## Cer 18:0;O/24:0

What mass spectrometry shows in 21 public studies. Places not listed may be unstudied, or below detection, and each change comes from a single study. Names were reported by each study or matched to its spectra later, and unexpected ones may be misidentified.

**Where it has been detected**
liver (Mus musculus); 4 studies
blood plasma (Homo sapiens); 3 studies
blood plasma (Mus musculus); 3 studies
Angus cells (Canis lupus familiaris); 1 study
Bliley cells (Canis lupus familiaris); 1 study
C2 cells (Canis lupus familiaris); 1 study
D17 cells (Canis lupus familiaris); 1 study
Gracie cells (Canis lupus familiaris); 1 study
liver (Homo sapiens); 1 study
urine (Homo sapiens); 1 study
subcutaneous adipose tissue (Homo sapiens); 1 study
visceral adipose tissue (Homo sapiens); 1 study
bone (Homo sapiens); 1 study
aortic valve (Homo sapiens); 1 study
MIA PaCa-2 cells (Homo sapiens); 1 study
blood (Homo sapiens); 1 study
HT-1080 cells (Homo sapiens); 1 study
heart ventricle (Mus musculus); 1 study
CD8+ T cells (Mus musculus); 1 study
bone marrow-derived macrophages (Mus musculus); 1 study

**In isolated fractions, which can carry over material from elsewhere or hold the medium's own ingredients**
kidney cortex, mitochondria (Rattus norvegicus); 1 study

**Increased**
fibrotic vs mildly diseased section, in tricuspid aortic valve tissue from female patients with fibro-calcific aortic valve disease: 8.4× (n=6)
calcific vs mildly diseased section, in tricuspid aortic valve tissue from female patients with fibro-calcific aortic valve disease: 11× (n=6)
calcific vs mildly diseased section, in tricuspid aortic valve tissue from male patients with fibro-calcific aortic valve disease: 3.5× (n=8)
calcific vs mildly diseased section, in bicuspid aortic valve tissue from female patients with fibro-calcific aortic valve disease: 4.3× (n=4)
calcific vs mildly diseased section, in bicuspid aortic valve tissue from male patients with fibro-calcific aortic valve disease: 5× (n=4)
serine/glycine-depleted diet vs control diet, in wild-type mice, in blood plasma of adult male C57BL/6J mice: 3.6× (n=5)
streptozotocin-induced diabetes (16 weeks) vs non-diabetic vehicle, in blood plasma of adult male FVB/NJ mice: 1.8× (n=6)
phosphoethanolamine (5 days) vs control medium, in activated OT-I CD8+ T cells from mice expanded in culture: 1.5× (n=5)
serine/glycine-free high fat diet vs high fat diet, both with vehicle, in liver of adult male C57BL/6J mice: 2.6× (n=12)
serine/glycine-free vs control low fat diet, both with vehicle, in liver of adult male C57BL/6J mice: 4.6× (n=10)
serine/glycine-free vs control high fat diet, both with vehicle, in liver of adult male C57BL/6J mice: 1.9× (n=10)
high fat diet vs low fat diet, both with vehicle, in liver of adult male C57BL/6J mice: 1.8× (n=10)
serine/glycine-free vs complete high fat diet, both with vehicle, in paw skin of adult male C57BL/6J mice: 1.5× (n=12)

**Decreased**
cirrhosis vs normal liver histology, in blood plasma from adult patients undergoing surgery: 2.4× (n=20)
myriocin vs no myriocin, both on cis unsaturated fat high-fat diet, in blood plasma of Ldlr-/- mice fed a high-fat diet: 2.5× (n=9)
myriocin vs no myriocin, both on trans unsaturated fat high-fat diet, in blood plasma of Ldlr-/- mice fed a high-fat diet: 2.7× (n=10)
LPS plus IFNγ vs untreated, in bone marrow-derived macrophages from mice: 1.8× (n=4)
serine supplemented diet vs control diet, in liver of 14-week-old male BKS-db/db mice: 1.8× (n=8)
myriocin vs no myriocin, both on cis unsaturated high-fat diet, in liver of Ldlr-/- mice fed a high-fat diet: 1.8× (n=9)
myriocin vs no myriocin, both on trans unsaturated high-fat diet, in liver of Ldlr-/- mice fed a high-fat diet: 3.6× (n=9)